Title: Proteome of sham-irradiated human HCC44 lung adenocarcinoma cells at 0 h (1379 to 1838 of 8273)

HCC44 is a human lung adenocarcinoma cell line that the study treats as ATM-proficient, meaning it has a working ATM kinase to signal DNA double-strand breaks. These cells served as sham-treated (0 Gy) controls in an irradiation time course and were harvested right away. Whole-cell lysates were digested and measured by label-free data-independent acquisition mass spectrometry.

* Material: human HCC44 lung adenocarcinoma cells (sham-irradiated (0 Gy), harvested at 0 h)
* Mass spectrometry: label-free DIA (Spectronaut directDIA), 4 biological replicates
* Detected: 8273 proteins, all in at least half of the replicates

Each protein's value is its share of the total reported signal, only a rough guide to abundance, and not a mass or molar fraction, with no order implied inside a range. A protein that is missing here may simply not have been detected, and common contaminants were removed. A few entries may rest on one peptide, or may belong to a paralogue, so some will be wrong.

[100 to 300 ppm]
gene_name,accession,name
AAAS,Q9NRG9,Aladin
AMFR,Q9UKV5,E3 ubiquitin-protein ligase AMFR
ATP6AP2,O75787,Renin receptor
CD46,P15529,Membrane cofactor protein
CHD4,A0A2R8Y521,DNA helicase
CHMP1B,Q7LBR1,Charged multivesicular body protein 1b
CLINT1,Q14677,Clathrin interactor 1
DDB1,Q16531,DNA damage-binding protein 1
DHRS7B,Q6IAN0,Dehydrogenase/reductase SDR family member 7B
DYNC1LI2,O43237,Cytoplasmic dynein 1 light intermediate chain 2
ERGIC1,Q969X5,Endoplasmic reticulum-Golgi intermediate compartment protein 1
FAM120A,Q9NZB2,Constitutive coactivator of PPAR-gamma-like protein 1
H2BC20P/H2BC19P,Q6DN03,Putative histone H2B type 2-C
HEATR1,Q9H583,HEAT repeat-containing protein 1
IGLL5,B9A064,Immunoglobulin lambda-like polypeptide 5
LAP3,P28838,Cytosol aminopeptidase
LNPEP,Q9UIQ6,Leucyl-cystinyl aminopeptidase
LPCAT1,Q8NF37,Lysophosphatidylcholine acyltransferase 1
MRPL50,Q8N5N7,Large ribosomal subunit protein mL50
MT-ND3,P03897,NADH-ubiquinone oxidoreductase chain 3
MTFP1,Q9UDX5,Mitochondrial fission process protein 1
MYO5A,Q9Y4I1,Unconventional myosin-Va
NAP1L1,P55209,Nucleosome assembly protein 1-like 1
NDUFB5,O43674,"NADH dehydrogenase [ubiquinone] 1 beta subcomplex subunit 5, mitochondrial"
NECTIN2,Q92692,Nectin-2
NEURL4,Q96JN8,Neuralized-like protein 4
P3H1,Q32P28,Prolyl 3-hydroxylase 1
PARVA,Q9NVD7,Alpha-parvin
PFDN1,O60925,Prefoldin subunit 1
PSME2,Q9UL46,Proteasome activator complex subunit 2
PTRH2,Q9Y3E5,"Peptidyl-tRNA hydrolase 2, mitochondrial"
RABL3,Q5HYI8,Rab-like protein 3
RDH10,Q8IZV5,Retinol dehydrogenase 10
RHEB,Q15382,GTP-binding protein Rheb
SDHAF2,Q9NX18,"Succinate dehydrogenase assembly factor 2, mitochondrial"
SMARCC1,Q92922,SWI/SNF complex subunit SMARCC1
SNRPGP15/SNRPG,A8MWD9,Putative small nuclear ribonucleoprotein G-like protein 15
SPINT2,O43291,Kunitz-type protease inhibitor 2
SURF4,O15260,Surfeit locus protein 4
TICAM2,Q86XR7,TIR domain-containing adapter molecule 2
TRAM1,Q15629,Translocating chain-associated membrane protein 1
TUBG1,P23258,Tubulin gamma-1 chain
UGGT2,Q9NYU1,UDP-glucose:glycoprotein glucosyltransferase 2
VARS1,P26640,Valine--tRNA ligase
VPS26A,O75436,Vacuolar protein sorting-associated protein 26A
YARS1,P54577,"Tyrosine--tRNA ligase, cytoplasmic"

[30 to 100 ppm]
gene_name,accession,protein
A0A0B4J269,A0A0B4J269,G-protein coupled receptors family 1 profile domain-containing protein
A0A2R8Y3M9,A0A2R8Y3M9,Complement factor I
A1BG,P04217,Alpha-1B-glycoprotein
AARS1,A0A6Q8PF33,Alanine--tRNA ligase
ABHD10,Q9NUJ1,"Palmitoyl-protein thioesterase ABHD10, mitochondrial"
ACAN,P16112,Aggrecan core protein
ACO1,P21399,Cytoplasmic aconitate hydratase
ACP2,P11117,Lysosomal acid phosphatase
ADAR,P55265,Double-stranded RNA-specific adenosine deaminase
ADPGK,Q9BRR6,ADP-dependent glucokinase
AGFG1,P52594,Arf-GAP domain and FG repeat-containing protein 1
AGO1,Q9UL18,Protein argonaute-1
AGO4,Q9HCK5,Protein argonaute-4
AGPAT1,Q99943,1-acyl-sn-glycerol-3-phosphate acyltransferase alpha
AGRN,O00468,Agrin
AGTRAP,Q6RW13,Type-1 angiotensin II receptor-associated protein
AHCYL1,O43865,S-adenosylhomocysteine hydrolase-like protein 1
AHCYL2,Q96HN2,Adenosylhomocysteinase 3
AKAP1,Q92667,"A-kinase anchor protein 1, mitochondrial"
ALDH4A1,P30038,"Delta-1-pyrroline-5-carboxylate dehydrogenase, mitochondrial"
ALG3,Q92685,"Dol-P-Man:Man(5)GlcNAc(2)-PP-Dol alpha-1,3-mannosyltransferase"
ALG5,Q9Y673,Dolichyl-phosphate beta-glucosyltransferase
ALG8,Q9BVK2,"Dolichyl pyrophosphate Glc1Man9GlcNAc2 alpha-1,3-glucosyltransferase"
ANO10,Q9NW15,Anoctamin-10
ANP32B,Q92688,Acidic leucine-rich nuclear phosphoprotein 32 family member B
AP3B1,O00203,AP-3 complex subunit beta-1
ARPC1A,Q92747,Actin-related protein 2/3 complex subunit 1A
ATL2,Q8NHH9,Atlastin-2
ATP13A1,Q9HD20,Endoplasmic reticulum transmembrane helix translocase
ATP2C1,P98194,Calcium-transporting ATPase type 2C member 1
ATP5IF1,Q9UII2,"ATPase inhibitor, mitochondrial"
ATP6V0A1,Q93050,V-type proton ATPase 116 kDa subunit a 1
ATP6V1B2,P21281,"V-type proton ATPase subunit B, brain isoform"
AXL,P30530,Tyrosine-protein kinase receptor UFO
BAG6,P46379,Large proline-rich protein BAG6
BCAS2,O75934,Pre-mRNA-splicing factor SPF27
BNIP1,Q12981,Vesicle transport protein SEC20
BOD1L1,Q8NFC6,Biorientation of chromosomes in cell division protein 1-like 1
BOLA3,Q53S33,BolA-like protein 3
BPNT2,Q9NX62,"Golgi-resident adenosine 3',5'-bisphosphate 3'-phosphatase"
BTF3L4,Q96K17,Transcription factor BTF3 homolog 4
BUD31,P41223,Protein BUD31 homolog
CAB39,Q9Y376,Calcium-binding protein 39
CANT1,Q8WVQ1,Soluble calcium-activated nucleotidase 1
CAP1,Q01518,Adenylyl cyclase-associated protein 1
CAPG,P40121,Macrophage-capping protein
CAPN1,P07384,Calpain-1 catalytic subunit
CAPN2,P17655,Calpain-2 catalytic subunit
CARS2,Q9HA77,"Probable cysteine--tRNA ligase, mitochondrial"
CAST,P20810,Calpastatin
CBR1,P16152,Carbonyl reductase [NADPH] 1
CCDC124,Q96CT7,Coiled-coil domain-containing protein 124
CCDC127,Q96BQ5,Coiled-coil domain-containing protein 127
CCNY,Q8ND76,Cyclin-Y
CD2AP,Q9Y5K6,CD2-associated protein
CD320,Q9NPF0,CD320 antigen
CD63,P08962,CD63 antigen
CD81,P60033,CD81 antigen
CD99,P14209,CD99 antigen
CDC37,Q16543,Hsp90 co-chaperone Cdc37
CDC73,Q6P1J9,Parafibromin
CDK2,P24941,Cyclin-dependent kinase 2
CDK7,P50613,Cyclin-dependent kinase 7
CEPT1,Q9Y6K0,Choline/ethanolaminephosphotransferase 1
CFL2,Q9Y281,Cofilin-2
CHD8,Q9HCK8,Chromodomain-helicase-DNA-binding protein 8
CISD1,Q9NZ45,CDGSH iron-sulfur domain-containing protein 1
CKAP5,Q14008,Cytoskeleton-associated protein 5
CKB,P12277,Creatine kinase B-type
CLCN7,P51798,H(+)/Cl(-) exchange transporter 7
CLIC4,Q9Y696,Chloride intracellular channel protein 4
CMSS1,Q9BQ75,Protein CMSS1
CNN3,Q15417,Calponin-3
CNOT1,A5YKK6,CCR4-NOT transcription complex subunit 1
COA3,Q9Y2R0,"Cytochrome c oxidase assembly factor 3 homolog, mitochondrial"
COPG1,Q9Y678,Coatomer subunit gamma-1
COPZ1,P61923,Coatomer subunit zeta-1
CORO1B,Q9BR76,Coronin-1B
COX7C,P15954,"Cytochrome c oxidase subunit 7C, mitochondrial"
CPT2,P23786,"Carnitine O-palmitoyltransferase 2, mitochondrial"
CSE1L,P55060,Exportin-2
CTNNBL1,Q8WYA6,Beta-catenin-like protein 1
CUL3,Q13618,Cullin-3
CUL5,Q93034,Cullin-5
CWF19L1,Q69YN2,CWF19-like protein 1
CYC1,P08574,"Cytochrome c1, heme protein, mitochondrial"
CYFIP1,Q7L576,Cytoplasmic FMR1-interacting protein 1
CYRIB,Q9NUQ9,CYFIP-related Rac1 interactor B
DAZAP1,Q96EP5,DAZ-associated protein 1
DCUN1D5,Q9BTE7,DCN1-like protein 5
DCXR,Q7Z4W1,L-xylulose reductase
DDX23,Q9BUQ8,Probable ATP-dependent RNA helicase DDX23
DDX47,Q9H0S4,Probable ATP-dependent RNA helicase DDX47
DERPC,P0CG12,Decreased expression in renal and prostate cancer protein
DLG1,Q12959,Disks large homolog 1
DNAJC1,Q96KC8,DnaJ homolog subfamily C member 1
DNAJC10,Q8IXB1,DnaJ homolog subfamily C member 10
DNAJC15,Q9Y5T4,DnaJ homolog subfamily C member 15
DNAJC19,Q96DA6,Mitochondrial import inner membrane translocase subunit TIM14
DNAJC2,Q99543,DnaJ homolog subfamily C member 2
DNAJC7,Q99615,DnaJ homolog subfamily C member 7
DPP3,Q9NY33,Dipeptidyl peptidase 3
DTYMK,P23919,Thymidylate kinase
E7EVH7,E7EVH7,Kinesin light chain
EBP,Q15125,"3-beta-hydroxysteroid-Delta(8),Delta(7)-isomerase"
ECSIT,Q9BQ95,"Evolutionarily conserved signaling intermediate in Toll pathway, mitochondrial"
EHD2,Q9NZN4,EH domain-containing protein 2
EIF3J,O75822,Eukaryotic translation initiation factor 3 subunit J
ELMOD2,Q8IZ81,ELMO domain-containing protein 2
ELOVL1,Q9BW60,Very long chain fatty acid elongase 1
EMC2,Q15006,ER membrane protein complex subunit 2
EMC4,Q5J8M3,ER membrane protein complex subunit 4
EMC8,O43402,ER membrane protein complex subunit 8
EPHA7,A0A7P0TA58,receptor protein-tyrosine kinase
ERBB2,P04626,Receptor tyrosine-protein kinase erbB-2
ERG28,Q9UKR5,Ergosterol biosynthetic protein 28 homolog
ERLIN1,O75477,Erlin-1
ERMP1,Q7Z2K6,Endoplasmic reticulum metallopeptidase 1
ESYT2,H7BXI1,Extended synaptotagmin 2
EXOC2,Q96KP1,Exocyst complex component 2
EXOC3,O60645,Exocyst complex component 3
EXOC4,Q96A65,Exocyst complex component 4
F11R,Q9Y624,Junctional adhesion molecule A
FABP3,P05413,"Fatty acid-binding protein, heart"
FAHD1,Q6P587,"Oxaloacetate tautomerase FAHD1, mitochondrial"
FAM241A,Q8N8J7,Uncharacterized protein FAM241A
FAM50A,Q14320,Protein FAM50A
FAM53C,Q9NYF3,Protein FAM53C
FASTKD5,Q7L8L6,"FAST kinase domain-containing protein 5, mitochondrial"
FDPS,P14324,Farnesyl pyrophosphate synthase
FDX1,P10109,"Adrenodoxin, mitochondrial"
FECH,P22830,"Ferrochelatase, mitochondrial"
FHOD1,Q9Y613,FH1/FH2 domain-containing protein 1
FKBP10,Q96AY3,Peptidyl-prolyl cis-trans isomerase FKBP10
FKBP14,Q9NWM8,Peptidyl-prolyl cis-trans isomerase FKBP14
FKBP1A,P62942,Peptidyl-prolyl cis-trans isomerase FKBP1A
FKBP4,Q02790,Peptidyl-prolyl cis-trans isomerase FKBP4
FMC1,Q96HJ9,Protein FMC1 homolog
FMNL3,Q8IVF7,Formin-like protein 3
FN1,P02751,Fibronectin
FUCA2,Q9BTY2,Plasma alpha-L-fucosidase
FXN,Q16595,"Frataxin, mitochondrial"
GALNT7,Q86SF2,N-acetylgalactosaminyltransferase 7
GKAP1,Q5VSY0,G kinase-anchoring protein 1
GLO1,Q04760,Lactoylglutathione lyase
GNG5,P63218,Guanine nucleotide-binding protein G(I)/G(S)/G(O) subunit gamma-5
GOLGA7,Q7Z5G4,Golgin subfamily A member 7
GOSR1,O95249,Golgi SNAP receptor complex member 1
GPAA1,O43292,GPI-anchor transamidase component GPAA1
GPX1,P07203,Glutathione peroxidase 1
GRN,P28799,Progranulin
GSPT1,P15170,Eukaryotic peptide chain release factor GTP-binding subunit ERF3A
GSTP1,P09211,Glutathione S-transferase P
H0YIV9,H0YIV9,"Glutamyl-tRNA(Gln) amidotransferase subunit C, mitochondrial"
H3-3A,P84243,Histone H3.3
HACL1,Q9UJ83,2-hydroxyacyl-CoA lyase 1
HDAC1,Q13547,Histone deacetylase 1
HDGF,P51858,Hepatoma-derived growth factor
HELLS,Q9NRZ9,Lymphoid-specific helicase
HINT2,Q9BX68,Adenosine 5'-monophosphoramidase HINT2
HK2,P52789,Hexokinase-2
HMOX2,P30519,Heme oxygenase 2
HNRNPUL2,Q1KMD3,Heterogeneous nuclear ribonucleoprotein U-like protein 2
HPDL,Q96IR7,4-hydroxyphenylpyruvate dioxygenase-like protein
HPRT1,P00492,Hypoxanthine-guanine phosphoribosyltransferase
HRAS,A0A804HJ06,"HRas proto-oncogene, GTPase"
HSDL1,Q3SXM5,Inactive hydroxysteroid dehydrogenase-like protein 1
HSPA13,P48723,Heat shock 70 kDa protein 13
HSPB1,P04792,Heat shock protein beta-1
IFI30,P13284,Gamma-interferon-inducible lysosomal thiol reductase
IGF2,P01344,Insulin-like growth factor 2
IGF2BP2,Q9Y6M1,Insulin-like growth factor 2 mRNA-binding protein 2
ILK,Q13418,Scaffold protein ILK
ILKAP,Q9H0C8,Integrin-linked kinase-associated serine/threonine phosphatase 2C
IPO4,Q8TEX9,Importin-4
KCNAB2,Q13303,Voltage-gated potassium channel subunit beta-2
KDM1A,O60341,Lysine-specific histone demethylase 1A
KGD4,P82909,Alpha-ketoglutarate dehydrogenase component 4
KIFC1,Q9BW19,Kinesin-like protein KIFC1
KRTCAP2,Q8N6L1,Dolichyl-diphosphooligosaccharide--protein glycosyltransferase subunit KCP2
KSR1,Q8IVT5,Kinase suppressor of Ras 1
L2HGDH,Q9H9P8,"L-2-hydroxyglutarate dehydrogenase, mitochondrial"
LACTB,P83111,"Serine beta-lactamase-like protein LACTB, mitochondrial"
LARP4,Q71RC2,La-related protein 4
LEMD2,Q8NC56,LEM domain-containing protein 2
LGALS3BP,Q08380,Galectin-3-binding protein
LIMCH1,Q9UPQ0,LIM and calponin homology domains-containing protein 1
LPCAT3,Q6P1A2,Lysophospholipid acyltransferase 5
LRPAP1,P30533,Alpha-2-macroglobulin receptor-associated protein
LUM,P51884,Lumican
LYAR,Q9NX58,Cell growth-regulating nucleolar protein
LYPLA1,O75608,Acyl-protein thioesterase 1
LYRM7,Q5U5X0,Complex III assembly factor LYRM7
MAGOHB,Q96A72,Protein mago nashi homolog 2
MAN2B1,O00754,Lysosomal alpha-mannosidase
MAP4K4,O95819,Mitogen-activated protein kinase kinase kinase kinase 4
MAPK1,P28482,Mitogen-activated protein kinase 1
MARK2,Q7KZI7,Serine/threonine-protein kinase MARK2
MCAT,Q8IVS2,"Malonyl-CoA-acyl carrier protein transacylase, mitochondrial"
MCM2,P49736,DNA replication licensing factor MCM2
MCM6,Q14566,DNA replication licensing factor MCM6
MEF2B,Q02080,Myocyte-specific enhancer factor 2B
MFF,A0A0A0MS29,Mitochondrial fission factor
MGAT1,P26572,"Alpha-1,3-mannosyl-glycoprotein 2-beta-N-acetylglucosaminyltransferase"
MIA2,Q96PC5,Melanoma inhibitory activity protein 2
MLH1,P40692,DNA mismatch repair protein Mlh1
MLLT10,P55197,Protein AF-10
MMP14,P50281,Matrix metalloproteinase-14
MORF4L2,Q15014,Mortality factor 4-like protein 2
MPST,P25325,3-mercaptopyruvate sulfurtransferase
MRE11,P49959,Double-strand break repair protein MRE11
MRPL35,Q9NZE8,Large ribosomal subunit protein bL35m
MRPL48,Q96GC5,Large ribosomal subunit protein mL48
MRPS24,Q96EL2,Small ribosomal subunit protein uS3m
MRPS30,Q9NP92,Large ribosomal subunit protein mL65
MRPS9,P82933,Small ribosomal subunit protein uS9m
MSH6,P52701,DNA mismatch repair protein Msh6
MT-CYB,P00156,Cytochrome b
MT-ND2,P03891,NADH-ubiquinone oxidoreductase chain 2
MT-ND6,P03923,NADH-ubiquinone oxidoreductase chain 6
MTCH1,Q9NZJ7,Mitochondrial carrier homolog 1
MTX1,Q13505,Metaxin-1
MYH10,P35580,Myosin-10
MYH14,Q7Z406,Myosin-14
NACC1,Q96RE7,Nucleus accumbens-associated protein 1
NAP1L4,Q99733,Nucleosome assembly protein 1-like 4
NAPG,Q99747,Gamma-soluble NSF attachment protein
NAT10,Q9H0A0,RNA cytidine acetyltransferase
NAV3,Q8IVL0,Neuron navigator 3
NCBP1,Q09161,Nuclear cap-binding protein subunit 1
NCKAP1,Q9Y2A7,Nck-associated protein 1
NDC1,Q9BTX1,Nucleoporin NDC1
NDUFA12,Q9UI09,NADH dehydrogenase [ubiquinone] 1 alpha subcomplex subunit 12
NDUFA3,O95167,NADH dehydrogenase [ubiquinone] 1 alpha subcomplex subunit 3
NDUFAB1,O14561,"Acyl carrier protein, mitochondrial"
NDUFB8,O95169,"NADH dehydrogenase [ubiquinone] 1 beta subcomplex subunit 8, mitochondrial"
NDUFB9,Q9Y6M9,NADH dehydrogenase [ubiquinone] 1 beta subcomplex subunit 9
NDUFS6,O75380,"NADH dehydrogenase [ubiquinone] iron-sulfur protein 6, mitochondrial"
NDUFV3,P56181,"NADH dehydrogenase [ubiquinone] flavoprotein 3, mitochondrial"
NENF,Q9UMX5,Neudesin
NFS1,Q9Y697,Cysteine desulfurase
NHERF1,O14745,Na(+)/H(+) exchange regulatory cofactor NHE-RF1
NLE1,Q9NVX2,Notchless protein homolog 1
NMD3,Q96D46,60S ribosomal export protein NMD3
NMT1,P30419,Glycylpeptide N-tetradecanoyltransferase 1
NOTCH2,Q04721,Neurogenic locus notch homolog protein 2
NPC1,O15118,NPC intracellular cholesterol transporter 1
NPEPPS,P55786,Puromycin-sensitive aminopeptidase
NUP214,P35658,Nuclear pore complex protein Nup214
NUP58,Q9BVL2,Nucleoporin p58/p45
NUP98,P52948,Nuclear pore complex protein Nup98-Nup96
NUTF2,P61970,Nuclear transport factor 2
OLA1,Q9NTK5,Obg-like ATPase 1
ORC2,Q13416,Origin recognition complex subunit 2
OTULINL,Q9NUU6,Inactive ubiquitin thioesterase OTULINL
P4HA2,O15460,Prolyl 4-hydroxylase subunit alpha-2
PALLD,Q8WX93,Palladin
PAPOLA,P51003,Poly(A) polymerase alpha
PAWR,Q96IZ0,PRKC apoptosis WT1 regulator protein
PBDC1,Q9BVG4,Protein PBDC1
PCMT1,P22061,Protein-L-isoaspartate(D-aspartate) O-methyltransferase
PDAP1,Q13442,28 kDa heat- and acid-stable phosphoprotein
PDE12,Q6L8Q7,"2',5'-phosphodiesterase 12"
PDE4DIP,A0A075B749,Phosphodiesterase 4D interacting protein
PDIA5,Q14554,Protein disulfide-isomerase A5
PDPR,Q8NCN5,"Pyruvate dehydrogenase phosphatase regulatory subunit, mitochondrial"
PDS5B,Q9NTI5,Sister chromatid cohesion protein PDS5 homolog B
PEDS1-UBE2V1,I3L0A0,HCG2044781
PEX3,P56589,Peroxisomal biogenesis factor 3
PFKP,Q01813,"ATP-dependent 6-phosphofructokinase, platelet type"
PFN2,P35080,Profilin-2
PHF6,Q8IWS0,PHD finger protein 6
PIEZO1,Q92508,Piezo-type mechanosensitive ion channel component 1
PIN4,Q9Y237,Peptidyl-prolyl cis-trans isomerase NIMA-interacting 4
PKN2,Q16513,Serine/threonine-protein kinase N2
PLAUR,Q03405,Urokinase plasminogen activator surface receptor
PLBD2,Q8NHP8,Putative phospholipase B-like 2
PLD3,Q8IV08,5'-3' exonuclease PLD3
PLXNA1,Q9UIW2,Plexin-A1
POFUT1,Q9H488,GDP-fucose protein O-fucosyltransferase 1
POFUT2,Q9Y2G5,GDP-fucose protein O-fucosyltransferase 2
PPIA,P62937,Peptidyl-prolyl cis-trans isomerase A
PPP1R18,Q6NYC8,Phostensin
PPP2CB,P62714,Serine/threonine-protein phosphatase 2A catalytic subunit beta isoform
PPP3CA,Q08209,Protein phosphatase 3 catalytic subunit alpha
PRAF2,O60831,PRA1 family protein 2
PRKACA,P17612,cAMP-dependent protein kinase catalytic subunit alpha
PRMT1,Q99873,Protein arginine N-methyltransferase 1
PRMT5,O14744,Protein arginine N-methyltransferase 5
PRORP,O15091,Mitochondrial ribonuclease P catalytic subunit
PRPF31,Q8WWY3,U4/U6 small nuclear ribonucleoprotein Prp31
PRRC2A,P48634,Protein PRRC2A
PSMA5,P28066,Proteasome subunit alpha type-5
PSMB2,P49721,Proteasome subunit beta type-2
PSMB7,Q99436,Proteasome subunit beta type-7
PSMC6,P62333,26S proteasome regulatory subunit 10B
PSMD1,Q99460,26S proteasome non-ATPase regulatory subunit 1
PTGFRN,Q9P2B2,Prostaglandin F2 receptor negative regulator
PTGR1,Q14914,Prostaglandin reductase 1
PTK7,Q13308,Inactive tyrosine-protein kinase 7
PTPRJ,Q12913,Receptor-type tyrosine-protein phosphatase eta
PTTG1IP,P53801,Pituitary tumor-transforming gene 1 protein-interacting protein
PUM1,Q14671,Pumilio homolog 1
PUS1,Q9Y606,Pseudouridylate synthase 1 homolog
PXMP2,Q9NR77,Peroxisomal membrane protein 2
PYCR1,P32322,"Pyrroline-5-carboxylate reductase 1, mitochondrial"
PYCR2,Q96C36,Pyrroline-5-carboxylate reductase 2
QPCTL,Q9NXS2,Glutaminyl-peptide cyclotransferase-like protein
RAB18,Q9NP72,Ras-related protein Rab-18
RALA,P11233,Ras-related protein Ral-A
RARS2,Q5T160,"Probable arginine--tRNA ligase, mitochondrial"
RECQL,P46063,ATP-dependent DNA helicase Q1
RECQL5,O94762,ATP-dependent DNA helicase Q5
RETSAT,Q6NUM9,"All-trans-retinol 13,14-reductase"
RFT1,Q96AA3,Man(5)GlcNAc(2)-PP-dolichol translocation protein RFT1
RFTN1,Q14699,Raftlin
RHOG,P84095,Rho-related GTP-binding protein RhoG
RMDN3,Q96TC7,Regulator of microtubule dynamics protein 3
RNF40,O75150,E3 ubiquitin-protein ligase BRE1B
ROCK2,O75116,Rho-associated protein kinase 2
RPS10-NUDT3,A0A1W2PQS6,diphosphoinositol-polyphosphate diphosphatase
RRP1B,Q14684,Ribosomal RNA processing protein 1 homolog B
RSL1D1,O76021,Ribosomal L1 domain-containing protein 1
RSU1,Q15404,Ras suppressor protein 1
RTF2,Q9BY42,Replication termination factor 2
RTN4IP1,Q8WWV3,"NAD(P)H oxidoreductase RTN4IP1, mitochondrial"
SACM1L,Q9NTJ5,Phosphatidylinositol-3-phosphatase SAC1
SARS2,Q9NP81,"Serine--tRNA ligase, mitochondrial"
SCAF4,O95104,SR-related and CTD-associated factor 4
SCAMP1,O15126,Secretory carrier-associated membrane protein 1
SCRIB,Q14160,Protein scribble homolog
SDF2L1,Q9HCN8,Stromal cell-derived factor 2-like protein 1
SEC13,P55735,Protein SEC13 homolog
SEPTIN8,Q92599,Septin-8
SERPINB2,P05120,Plasminogen activator inhibitor 2
SFXN3,Q9BWM7,Sideroflexin-3
SGSM2,O43147,Small G protein signaling modulator 2
SH3KBP1,Q96B97,SH3 domain-containing kinase-binding protein 1
SIN3A,Q96ST3,Paired amphipathic helix protein Sin3a
SLC25A20,O43772,Mitochondrial carnitine/acylcarnitine carrier protein
SLC25A6,P12236,ADP/ATP translocase 3
SLC30A1,Q9Y6M5,Proton-coupled zinc antiporter SLC30A1
SLC35F6,Q8N357,Solute carrier family 35 member F6
SLC38A5,Q8WUX1,Sodium-coupled neutral amino acid transporter 5
SLC39A14,Q15043,Metal cation symporter ZIP14
SLC4A2,P04920,Anion exchange protein 2
SMYD3,Q9H7B4,Histone-lysine N-methyltransferase SMYD3
SNAP23,O00161,Synaptosomal-associated protein 23
SNRPE,P62304,Small nuclear ribonucleoprotein E
SOD2,P04179,"Superoxide dismutase [Mn], mitochondrial"
SORD,Q00796,Sorbitol dehydrogenase
SPRYD4,Q8WW59,SPRY domain-containing protein 4
SPTLC2,O15270,Serine palmitoyltransferase 2
SRI,C9J0K6,Sorcin
SRPK1,Q96SB4,SRSF protein kinase 1
SRRM1,Q8IYB3,Serine/arginine repetitive matrix protein 1
SRRT,Q9BXP5,Serrate RNA effector molecule homolog
SSB,P05455,Lupus La protein
STAU1,O95793,Double-stranded RNA-binding protein Staufen homolog 1
STEAP3,Q658P3,Metalloreductase STEAP3
STX8,Q9UNK0,Syntaxin-8
SUGT1,Q9Y2Z0,Protein SGT1 homolog
SUPV3L1,Q8IYB8,"ATP-dependent RNA helicase SUPV3L1, mitochondrial"
SYMPK,Q92797,Symplekin
SYS1,Q8N2H4,Protein SYS1 homolog
TARS2,Q9BW92,"Threonine--tRNA ligase, mitochondrial"
TBL2,Q9Y4P3,Transducin beta-like protein 2
TEX264,Q9Y6I9,Testis-expressed protein 264
TGFB1,P01137,Transforming growth factor beta-1 proprotein
TGOLN2,O43493,Trans-Golgi network integral membrane protein 2
THOC2,Q8NI27,THO complex subunit 2
THYN1,Q9P016,Thymocyte nuclear protein 1
TIAL1,Q01085,Nucleolysin TIAR
TIMM10,P62072,Mitochondrial import inner membrane translocase subunit Tim10
TIMM13,Q9Y5L4,Mitochondrial import inner membrane translocase subunit Tim13
TIMM8B,G3XAN8,Mitochondrial import inner membrane translocase subunit
TJP2,Q9UDY2,Tight junction protein 2
TLR2,O60603,Toll-like receptor 2
TM9SF2,Q99805,Transmembrane 9 superfamily member 2
TMA7,Q9Y2S6,Translation machinery-associated protein 7
TMED5,Q9Y3A6,Transmembrane emp24 domain-containing protein 5
TMEM14C,Q9P0S9,Transmembrane protein 14C
TMEM165,Q9HC07,Putative divalent cation/proton antiporter TMEM165
TMEM63A,O94886,Mechanosensitive cation channel TMEM63A
TMEM70,Q9BUB7,"Transmembrane protein 70, mitochondrial"
TMSB10,P63313,Thymosin beta-10
TNPO1,Q92973,Transportin-1
TOR1B,O14657,Torsin-1B
TPH1,P17752,Tryptophan 5-hydroxylase 1
TRIP13,Q15645,Pachytene checkpoint protein 2 homolog
TRMT6,Q9UJA5,tRNA (adenine(58)-N(1))-methyltransferase non-catalytic subunit TRM6
TSFM,P43897,"Elongation factor Ts, mitochondrial"
TUBB2A,Q13885,Tubulin beta-2A chain
UBA2,Q9UBT2,SUMO-activating enzyme subunit 2
UBE2D3,H9KV45,Ubiquitin conjugating enzyme E2 D3
UBIAD1,Q9Y5Z9,UbiA prenyltransferase domain-containing protein 1
UBL5,Q9BZL1,Ubiquitin-like protein 5
UBXN4,Q92575,UBX domain-containing protein 4
UFM1,P61960,Ubiquitin-fold modifier 1
UNC80,A0A669KBC5,"Unc-80 homolog, NALCN channel complex subunit"
UQCRQ,O14949,Cytochrome b-c1 complex subunit 8
USP14,P54578,Ubiquitin carboxyl-terminal hydrolase 14
USP22,Q9UPT9,Ubiquitin carboxyl-terminal hydrolase 22
UTRN,P46939,Utrophin
VTI1B,Q9UEU0,Vesicle transport through interaction with t-SNAREs homolog 1B
WARS2,Q9UGM6,"Tryptophan--tRNA ligase, mitochondrial"
WASF2,Q9Y6W5,Actin-binding protein WASF2
WDR62,O43379,WD repeat-containing protein 62
YARS2,Q9Y2Z4,"Tyrosine--tRNA ligase, mitochondrial"
YKT6,O15498,Synaptobrevin homolog YKT6
YME1L1,Q96TA2,ATP-dependent zinc metalloprotease YME1L1
YWHAH,Q04917,14-3-3 protein eta
ZNF706,Q9Y5V0,Zinc finger protein 706
ZW10,O43264,Centromere/kinetochore protein zw10 homolog